## V-type proton ATPase catalytic subunit A, putative (PBANKA_1410400) in Plasmodium berghei

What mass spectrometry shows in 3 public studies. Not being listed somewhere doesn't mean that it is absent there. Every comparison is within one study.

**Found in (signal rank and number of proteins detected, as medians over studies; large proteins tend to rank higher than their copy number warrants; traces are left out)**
schizonts; no. 180 of 1800 (1 study)
zygotes; no. 160 of 1200 (1 study)
salivary gland (Anopheles gambiae with Plasmodium berghei); no. 680 of 3000 (1 study)

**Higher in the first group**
Plasmodium berghei infection vs uninfected [salivary glands of adult female Anopheles gambiae mosquitoes]: quantified only in P. berghei infected (n=3)